# Proteome of four-cell mouse embryos (rows 1–234 of 5158)

Mouse preimplantation embryos at the four-cell stage were lysed whole and analysed by low-input proteomics. This stage follows zygotic genome activation, and the embryo is still enclosed in its zona pellucida.

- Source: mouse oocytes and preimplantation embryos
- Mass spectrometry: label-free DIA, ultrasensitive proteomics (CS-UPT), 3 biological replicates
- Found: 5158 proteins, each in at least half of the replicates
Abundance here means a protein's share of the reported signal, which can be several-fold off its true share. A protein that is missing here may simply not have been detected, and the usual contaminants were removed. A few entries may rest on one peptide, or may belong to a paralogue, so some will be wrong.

- L-lactate dehydrogenase B chain (Ldhb)	23000 ppm
- Inactive protein-arginine deiminase type-6 (Padi6)	19000 ppm
- Oocyte-expressed protein homolog (Ooep)	17000 ppm
- Zona pellucida sperm-binding protein 3 (Zp3)	16000 ppm
- Peroxiredoxin-1 (Prdx1)	15000 ppm
- DNA (cytosine-5)-methyltransferase 1 (Dnmt1)	13000 ppm
- Cytosolic phospholipase A2 gamma (Pla2g4c)	11000 ppm
- Endoplasmin (Hsp90b1)	11000 ppm
- NACHT, LRR and PYD domains-containing protein 14 (Nlrp14)	9500 ppm
- Tubulin beta-4B chain (Tubb4b)	9200 ppm
- Heat shock cognate 71 kDa protein (Hspa8)	9100 ppm
- E3 ubiquitin-protein ligase UHRF1 (Uhrf1)	9000 ppm
- Bisphosphoglycerate mutase (Bpgm)	8500 ppm
- Aldo-keto reductase family 1 member B1 (Akr1b1)	7700 ppm
- EZH inhibitory protein (Ezhip)	7600 ppm
- Beta-actin-like protein 2 (Actbl2)	7500 ppm
- Zinc finger BED domain-containing protein 3 (Zbed3)	6800 ppm
- Transducin-like enhancer protein 6 (Tle6)	6700 ppm
- Polyubiquitin-B (Ubb/Ubc)	6700 ppm
- Protein disulfide-isomerase A3 (Pdia3)	6700 ppm
- Radixin (Rdx)	6500 ppm
- Zona pellucida sperm-binding protein 2 (Zp2)	6300 ppm
- Actin, alpha cardiac muscle 1 (Actc1)	6300 ppm
- Ubiquitin carboxyl-terminal hydrolase isozyme L1 (Uchl1)	6100 ppm
- Heat shock protein HSP 90-beta (Hsp90ab1)	6100 ppm
- Spindlin-1 (Spin1)	6000 ppm
- Peroxiredoxin-4 (Prdx4)	5500 ppm
- Phosphatidylethanolamine-binding protein 1 (Pebp1)	5500 ppm
- Creatine kinase B-type (Ckb)	5500 ppm
- Pyruvate kinase PKM (Pkm)	5400 ppm
- Peroxisomal trans-2-enoyl-CoA reductase (Pecr)	5400 ppm
- KH domain-containing protein 3 (Khdc3)	5300 ppm
- Tubulin alpha-1A chain (Tuba1a)	5200 ppm
- 14-3-3 protein zeta/delta (Ywhaz)	4900 ppm
- Zona pellucida sperm-binding protein 1 (Zp1)	4900 ppm
- L-lactate dehydrogenase A chain (Ldha)	4900 ppm
- Ubiquitin-conjugating enzyme E2 D3 (Ube2d3)	4900 ppm
- Peroxiredoxin-2 (Prdx2)	4700 ppm
- Glucose-6-phosphate 1-dehydrogenase X (G6pdx)	4700 ppm
- ADP-sugar pyrophosphatase (Nudt5)	4700 ppm
- Endoplasmic reticulum chaperone BiP (Hspa5)	4400 ppm
- Lysophospholipase D GDPD1 (Gdpd1)	4200 ppm
- 60 kDa heat shock protein, mitochondrial (Hspd1)	3800 ppm
- NACHT, LRR and PYD domains-containing protein 5 (Nlrp5)	3800 ppm
- Aldehyde dehydrogenase, mitochondrial (Aldh2)	3800 ppm
- Aldo-keto reductase family 1 member A1 (Akr1a1)	3700 ppm
- Annexin A7 (Anxa7)	3600 ppm
- 4-trimethylaminobutyraldehyde dehydrogenase (Aldh9a1)	3600 ppm
- Cofilin-1 (Cfl1)	3600 ppm
- NACHT, LRR and PYD domains-containing protein 4F (Nlrp4f)	3500 ppm
- 14-3-3 protein gamma (Ywhag)	3500 ppm
- 10 kDa heat shock protein, mitochondrial (Hspe1)	3400 ppm
- Lambda-crystallin homolog (Cryl1)	3300 ppm
- Fructose-bisphosphate aldolase A (Aldoa)	3300 ppm
- Glycogenin-1 (Gyg1)	3300 ppm
- Clathrin heavy chain 1 (Cltc)	3100 ppm
- Alpha-aminoadipic semialdehyde synthase, mitochondrial (Aass)	3100 ppm
- Acetyl-CoA acetyltransferase, mitochondrial (Acat1)	3000 ppm
- Peroxisomal N(1)-acetyl-spermine/spermidine oxidase (Paox)	2900 ppm
- Elongation factor 2 (Eef2)	2900 ppm
- Nucleoplasmin-2 (Npm2)	2800 ppm
- Protein disulfide-isomerase (P4hb)	2700 ppm
- Protein SGT1 homolog (Sugt1)	2600 ppm
- Adenylosuccinate synthetase isozyme 2 (Adss2)	2500 ppm
- NACHT, LRR and PYD domains-containing protein 4A (Nlrp4a)	2500 ppm
- GTP-binding nuclear protein Ran (Ran)	2500 ppm
- Nuclear migration protein nudC (Nudc)	2400 ppm
- Actin, cytoplasmic 2 (Actg1)	2400 ppm
- Citrate synthase, mitochondrial (Cs)	2400 ppm
- Glyceraldehyde-3-phosphate dehydrogenase (Gapdh)	2300 ppm
- Elongation factor 1-alpha 1 (Eef1a1)	2300 ppm
- ATP synthase F(1) complex subunit alpha, mitochondrial (Atp5f1a)	2300 ppm
- 2-oxoglutarate dehydrogenase complex component E1 (Ogdh)	2300 ppm
- Eukaryotic initiation factor 4A-I (Eif4a1)	2300 ppm
- Dihydrolipoyl dehydrogenase, mitochondrial (Dld)	2300 ppm
- NACHT, LRR and PYD domains-containing protein 9B (Nlrp9b)	2200 ppm
- SURP and G-patch domain-containing protein 1 (Sugp1)	2200 ppm
- Heat shock protein 105 kDa (Hsph1)	2200 ppm
- Stress-70 protein, mitochondrial (Hspa9)	2200 ppm
- Plastin-2 (Lcp1)	2200 ppm
- Peroxiredoxin-5, mitochondrial (Prdx5)	2200 ppm
- Glutathione S-transferase A1 (Gsta1)	2100 ppm
- Heat shock protein HSP 90-alpha (Hsp90aa1)	2100 ppm
- 14-3-3 protein beta/alpha (Ywhab)	2000 ppm
- Bcl-2-like protein 10 (Bcl2l10)	2000 ppm
- Peptidyl-prolyl cis-trans isomerase A (Ppia)	2000 ppm
- Importin subunit beta-1 (Kpnb1)	2000 ppm
- Rab GDP dissociation inhibitor beta (Gdi2)	2000 ppm
- Superoxide dismutase [Cu-Zn] (Sod1)	2000 ppm
- Transitional endoplasmic reticulum ATPase (Vcp)	1900 ppm
- Alpha-aminoadipic semialdehyde dehydrogenase (Aldh7a1)	1900 ppm
- Alpha-enolase (Eno1)	1900 ppm
- Actin, cytoplasmic 1 (Actb)	1800 ppm
- Inactive 2'-5'-oligoadenylate synthase 1D (Oas1d)	1800 ppm
- Glutathione S-transferase A4 (Gsta4)	1800 ppm
- Malate dehydrogenase, mitochondrial (Mdh2)	1800 ppm
- Histone H2B type 1-P (Hist1h2bp)	1800 ppm
- Vesicle-fusing ATPase (Nsf)	1800 ppm
- Ubiquitin-like modifier-activating enzyme 1 (Uba1)	1800 ppm
- Synaptic vesicle membrane protein VAT-1 homolog (Vat1)	1800 ppm
- Arginase-2, mitochondrial (Arg2)	1800 ppm
- Glutathione S-transferase Mu 5 (Gstm5)	1800 ppm
- Guanine deaminase (Gda)	1700 ppm
- Major vault protein (Mvp)	1700 ppm
- Phosphatidylinositol-3,5-bisphosphate 3-phosphatase MTMR14 (Mtmr14)	1700 ppm
- RUN and FYVE domain-containing protein 1 (Rufy1)	1700 ppm
- Dihydrolipoyllysine-residue succinyltransferase component of 2-oxoglutarate dehydrogenase complex, mitochondrial (Dlst)	1600 ppm
- Gamma-glutamylcyclotransferase (Ggct)	1600 ppm
- Phospholipase A-2-activating protein (Plaa)	1600 ppm
- T-complex protein 1 subunit gamma (Cct3)	1600 ppm
- ADP/ATP translocase 4 (Slc25a31)	1500 ppm
- Tubulin beta-6 chain (Tubb6)	1500 ppm
- Centrosomal protein of 162 kDa (Cep162)	1500 ppm
- Translation factor Guf1, mitochondrial (Guf1)	1400 ppm
- Developmental pluripotency-associated protein 5A (Dppa5a)	1400 ppm
- WD repeat-containing protein 1 (Wdr1)	1400 ppm
- 26S proteasome non-ATPase regulatory subunit 5 (Psmd5)	1400 ppm
- Tumor protein D52 (Tpd52)	1400 ppm
- T-complex protein 1 subunit theta (Cct8)	1400 ppm
- Isocitrate dehydrogenase [NAD] subunit alpha, mitochondrial (Idh3a)	1400 ppm
- Serine/arginine-rich splicing factor 1 (Srsf1)	1400 ppm
- Cullin-associated NEDD8-dissociated protein 1 (Cand1)	1300 ppm
- ADP/ATP translocase 2 (Slc25a5)	1300 ppm
- Histone H3.1 (H3c1/H3c2)	1300 ppm
- Adenylate kinase 2, mitochondrial (Ak2)	1300 ppm
- Hypoxia up-regulated protein 1 (Hyou1)	1300 ppm
- 14-3-3 protein epsilon (Ywhae)	1300 ppm
- Rho GDP-dissociation inhibitor 1 (Arhgdia)	1300 ppm
- Solute carrier family 25 member 3 (Slc25a3)	1300 ppm
- Inositol oxygenase (Miox)	1300 ppm
- NSFL1 cofactor p47 (Nsfl1c)	1300 ppm
- Heat shock 70 kDa protein 4 (Hspa4)	1300 ppm
- GDP-mannose 4,6 dehydratase (Gmds)	1200 ppm
- Elongation factor 1-delta (Eef1d)	1200 ppm
- Histone H4 (H4c1)	1200 ppm
- ATP synthase F(1) complex catalytic subunit beta, mitochondrial (Atp5f1b)	1200 ppm
- Cullin-1 (Cul1)	1200 ppm
- S-phase kinase-associated protein 1 (Skp1)	1200 ppm
- Adenylate kinase 4, mitochondrial (Ak4)	1200 ppm
- T-complex protein 1 subunit eta (Cct7)	1200 ppm
- Calmodulin-1 (Calm1/Calm2/Calm3)	1200 ppm
- Inosine-5'-monophosphate dehydrogenase 2 (Impdh2)	1200 ppm
- Malate dehydrogenase, cytoplasmic (Mdh1)	1200 ppm
- Proliferating cell nuclear antigen (Pcna)	1200 ppm
- DNA damage-binding protein 1 (Ddb1)	1100 ppm
- Ras-related protein Rab-11B (Rab11b)	1100 ppm
- Inositol-3-phosphate synthase 1 (Isyna1)	1100 ppm
- Ras-related protein Rab-7a (Rab7a)	1100 ppm
- Protein disulfide-isomerase A6 (Pdia6)	1100 ppm
- Kelch repeat and BTB domain-containing protein 8 (Kbtbd8)	1100 ppm
- Coatomer subunit alpha (Copa)	1100 ppm
- Ubiquitin thioesterase OTUB1 (Otub1)	1100 ppm
- Hsc70-interacting protein (St13)	1100 ppm
- Rab-like protein 3 (Rabl3)	1100 ppm
- Prohibitin 1 (Phb1)	1100 ppm
- Nucleosome assembly protein 1-like 4 (Nap1l4)	1100 ppm
- Galactose mutarotase (Galm)	1100 ppm
- Dynamin-1-like protein (Dnm1l)	1100 ppm
- Regucalcin (Rgn)	1100 ppm
- Stress-induced-phosphoprotein 1 (Stip1)	1100 ppm
- Importin subunit alpha-1 (Kpna2)	1000 ppm
- Programmed cell death protein 5 (Pdcd5)	1000 ppm
- Calreticulin (Calr)	1000 ppm
- Aflatoxin B1 aldehyde reductase member 2 (Akr7a2)	1000 ppm
- Acylamino-acid-releasing enzyme (Apeh)	1000 ppm
- Oxaloacetate tautomerase Fahd2a, mitochondrial (Fahd2a)	1000 ppm
- Peroxisomal acyl-coenzyme A oxidase 3 (Acox3)	1000 ppm
- Elongin-C (Eloc)	1000 ppm
- Pyrroline-5-carboxylate reductase 3 (Pycr3)	990 ppm
- Vesicle-associated membrane protein-associated protein A (Vapa)	990 ppm
- MICOS complex subunit Mic60 (Immt)	980 ppm
- Platelet-activating factor acetylhydrolase IB subunit alpha1 (Pafah1b3)	980 ppm
- Transmembrane protein 14C (Tmem14c)	970 ppm
- Tubulin beta-5 chain (Tubb5)	970 ppm
- T-complex protein 1 subunit alpha (Tcp1)	960 ppm
- ADP-ribosylation factor 5 (Arf5)	960 ppm
- Prohibitin-2 (Phb2)	960 ppm
- Transketolase (Tkt)	950 ppm
- Ras-related protein Rab-6A (Rab6a)	940 ppm
- Mitochondrial Rho GTPase 1 (Rhot1)	940 ppm
- SH3 domain-binding glutamic acid-rich-like protein 3 (Sh3bgrl3)	940 ppm
- CDP-diacylglycerol--glycerol-3-phosphate 3-phosphatidyltransferase, mitochondrial (Pgs1)	930 ppm
- NACHT, LRR and PYD domains-containing protein 4E (Nlrp4e)	930 ppm
- Poly(rC)-binding protein 1 (Pcbp1)	930 ppm
- Tubulin beta-4A chain (Tubb4a)	890 ppm
- Myosin light polypeptide 6 (Myl6)	890 ppm
- Obscurin-like protein 1 (Obsl1)	880 ppm
- U6 snRNA-associated Sm-like protein LSm3 (Lsm3)	880 ppm
- Mitotic checkpoint serine/threonine-protein kinase BUB1 beta (Bub1b)	880 ppm
- Thimet oligopeptidase (Thop1)	870 ppm
- Elongation factor 1-gamma (Eef1g)	870 ppm
- Tubulin beta-2A chain (Tubb2a)	860 ppm
- Lon protease homolog, mitochondrial (Lonp1)	860 ppm
- TBC1 domain family member 15 (Tbc1d15)	850 ppm
- Mitochondrial import receptor subunit TOM34 (Tomm34)	830 ppm
- Glucose-6-phosphate isomerase (Gpi)	820 ppm
- L-lactate dehydrogenase C chain (Ldhc)	810 ppm
- Peroxisomal multifunctional enzyme type 2 (Hsd17b4)	800 ppm
- Peptidyl-prolyl cis-trans isomerase FKBP1A (Fkbp1a)	790 ppm
- Mitochondrial inner membrane m-AAA protease component AFG3L2 (Afg3l2)	780 ppm
- 26S proteasome non-ATPase regulatory subunit 9 (Psmd9)	780 ppm
- Phosphoglycerate kinase 1 (Pgk1)	770 ppm
- Inorganic pyrophosphatase (Ppa1)	770 ppm
- Dephospho-CoA kinase domain-containing protein (Dcakd)	760 ppm
- Parkinson disease protein 7 homolog (Park7)	760 ppm
- ATP-dependent RNA helicase DDX19A (Ddx19a)	760 ppm
- Microtubule-associated protein 4 (Map4)	760 ppm
- Dolichyl-diphosphooligosaccharide--protein glycosyltransferase 48 kDa subunit (Ddost)	740 ppm
- 6-phosphogluconolactonase (Pgls)	740 ppm
- Tubulin beta-2B chain (Tubb2b)	740 ppm
- Programmed cell death 6-interacting protein (Pdcd6ip)	740 ppm
- Triosephosphate isomerase (Tpi1)	740 ppm
- Coatomer subunit beta' (Copb2)	740 ppm
- Myosin regulatory light chain 12B (Myl12b)	740 ppm
- Serine/threonine-protein phosphatase 2B catalytic subunit beta isoform (Ppp3cb)	730 ppm
- Adenosylhomocysteinase (Ahcy)	730 ppm
- E3 ubiquitin-protein ligase MARCHF5 (Marchf5)	730 ppm
- Ras-related protein Rab-14 (Rab14)	720 ppm
- Thioredoxin-dependent peroxide reductase, mitochondrial (Prdx3)	720 ppm
- Glutaredoxin-1 (Glrx)	720 ppm
- Small ribosomal subunit protein eS25 (Rps25)	720 ppm
- Clathrin interactor 1 (Clint1)	720 ppm
- T-complex protein 1 subunit beta (Cct2)	720 ppm
- Low molecular weight phosphotyrosine protein phosphatase (Acp1)	720 ppm
- Keratin, type II cytoskeletal 8 (Krt8)	710 ppm
- Fumarate hydratase, mitochondrial (Fh)	710 ppm
- Rhophilin-2 (Rhpn2)	710 ppm
- Protein NipSnap homolog 2 (Nipsnap2)	710 ppm
- 14-3-3 protein theta (Ywhaq)	700 ppm
- Protein FAM151A (Fam151a)	700 ppm
- Proteasome subunit beta type-6 (Psmb6)	700 ppm
- Ketimine reductase mu-crystallin (Crym)	690 ppm
- Serine/threonine-protein phosphatase 2A 65 kDa regulatory subunit A alpha isoform (Ppp2r1a)	690 ppm
- Spermidine synthase (Srm)	690 ppm

Maternally inherited proteins still dominate the list, including Padi6, Ooep, Nlrp14, Nlrp5, Tle6 and Khdc3. The zona pellucida proteins Zp1, Zp2 and Zp3 are present because the embryo remains inside its zona.